# Arabidopsis thaliana ABCG12 (ABC transporter G family member 12)

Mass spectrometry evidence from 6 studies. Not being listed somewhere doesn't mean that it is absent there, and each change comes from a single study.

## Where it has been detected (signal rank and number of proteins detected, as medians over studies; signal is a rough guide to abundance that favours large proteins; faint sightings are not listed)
- leaf — no. 1600 of 4300 (1 study)
- leaf epidermis — no. 1600 of 3700 (1 study)
- seedling — no. 3200 of 5800 (2 studies, 2000 to 4300)
- whole plant — no. 6800 of 10000 (1 study)

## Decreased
- 150 mM NaCl for 2 days vs untreated, in Col-0 [seedlings of Arabidopsis thaliana Col-0]: 1.9-fold (n=3)

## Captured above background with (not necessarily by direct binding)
- TurboID-YFP-LTI6b pull-down vs untagged rhm1-1 background [streptavidin pull-downs from biotin-treated rhm1-1 mutant seedlings expressing TurboID-YFP-LTI6b vs streptavidin pull-downs from biotin-treated rhm1-1 mutant seedlings without TurboID construct]: 7.1-fold (n=3)